**ATP synthase F(1) complex subunit epsilon, mitochondrial (Atp5f1e), Rattus norvegicus [P29418]**

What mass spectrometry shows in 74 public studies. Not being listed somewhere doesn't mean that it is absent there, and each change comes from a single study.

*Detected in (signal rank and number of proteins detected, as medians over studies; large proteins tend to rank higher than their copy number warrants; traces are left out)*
kidney tubules [#12 of 5900 (1 study)]
glomerulus [#44 of 6200 (1 study)]
atrial cardiomyocytes [#140 of 4400 (1 study)]
nucleus accumbens [#170 of 5900 (2 studies, 160 to 180)]
kidney [#230 of 4000 (6 studies, 110 to 890)]
skeletal muscle [#190 of 2600 (2 studies, 190 to 200)]
cerebellar white matter [#260 of 4900 (1 study)]
cerebellum molecular layer [#300 of 5100 (1 study)]
medial prefrontal cortex [#290 of 4500 (1 study)]
spinal cord [#310 of 4900 (3 studies, 190 to 490)]
INS-1E cells [#470 of 10000 (1 study)]
cerebral cortex [#310 of 3900 (1 study)]
muscle [#200 of 1400 (1 study)]
primary hepatocytes [#260 of 2200 (1 study)]
heart [#290 of 2100 (13 studies, middle half 170 to 400)]
submandibular gland [#450 of 4700 (1 study)]
brain [#400 of 3100 (8 studies, middle half 180 to 570)]
bone marrow mesenchymal stromal cells [#690 of 7300 (1 study)]
frontal cortex [#740 of 5800 (2 studies, 510 to 960)]
liver [#570 of 3000 (12 studies, middle half 450 to 820)]
lung [#740 of 5100 (3 studies, 320 to 1100)]
cardiomyocytes [#720 of 4700 (2 studies, 73 to 1400)]
hippocampus [#730 of 4400 (9 studies, middle half 510 to 1400)]
ependymal cells [#380 of 1100 (1 study)]
heart ventricle [#520 of 2100 (1 study)]
trigeminal ganglion [#800 of 4800 (1 study)]
tibialis anterior muscle [#300 of 640 (1 study)]
testis [#670 of 3000 (4 studies, 400 to 880)]
oligodendrocyte precursor cells [#720 of 3400 (1 study)]
neocortex [#780 of 3300 (1 study)]
INS-1 832/13 cells [#850 of 3200 (1 study)]
spleen [#770 of 2600 (1 study)]
spinal dorsal horn [#730 of 1700 (1 study)]
Sertoli cells [#1200 of 4400 (1 study)]
heart left ventricle [#1100 of 3300 (4 studies, 200 to 1700)]
spermatocytes [#1200 of 4300 (1 study)]
lateral septum [#1200 of 3800 (1 study)]
PC12 cells [#1300 of 3600 (1 study)]
colon [#910 of 1800 (1 study)]
RCS cells [#1600 of 3400 (1 study)]
cortical neurons [#1600 of 3300 (2 studies, 500 to 2800)]
INS-1 cells [#2500 of 5000 (1 study)]
spermatids [#2500 of 4200 (1 study)]

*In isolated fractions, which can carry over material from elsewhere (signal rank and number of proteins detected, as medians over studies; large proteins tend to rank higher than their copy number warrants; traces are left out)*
INS-1E cells, membranes [#270 of 9300 (1 study)]
frontal cortex, synaptosomes [#540 of 6700 (1 study)]
INS-1E cells, nucleus [#1800 of 9300 (1 study)]

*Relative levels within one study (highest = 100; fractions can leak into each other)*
heart 100, skeletal muscle 54, brain 30, kidney 29, down to spleen 6
kidney 100, skeletal muscle 53, testis 19, lung 6
fractions of INS-1E cells: membranes 100, whole 57, nucleus 13

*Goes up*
3 days of differentiation vs undifferentiated myoblasts [membrane-enriched fraction of rat L6 myoblast cell line differentiated into myotubes]: 1.3x (n=3)
7-day myotubes vs undifferentiated myoblasts [membrane-enriched fraction of rat L6 myoblast cell line differentiated into myotubes]: 1.3x (n=3)

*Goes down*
pregnancy (day 18 of gestation) vs non-pregnant [liver of adult female Wistar rats]: 1.5x (n=7)

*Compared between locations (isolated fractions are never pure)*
defect callus with scaffold vs contralateral bone, diabetic rats, 21 days [femoral bone tissue of rats]: 2x higher (n=4)
nucleus vs total lysate [Rattus norvegicus INS-1E cells]: 4.2x lower (n=3)
kidney vs lung [Rattus norvegicus]: 4.4x higher (n=8, technical repeats)
kidney vs liver [Rattus norvegicus]: 2.1x higher (n=3)
tubules vs glomeruli, after ex vivo perifusion [Rattus norvegicus]: 4.1x higher (n=3)
lung vs kidney [Rattus norvegicus]: 17x lower (n=4)
skeletal muscle vs liver, both fresh frozen [Rattus norvegicus]: 2.2x higher (n=4)
leg muscle vs kidney [Rattus norvegicus]: 1.7x lower (n=4)
testis vs liver, both fresh frozen [Rattus norvegicus]: 2.4x lower (n=4)
testis vs kidney [Rattus norvegicus]: 5.2x lower (n=4)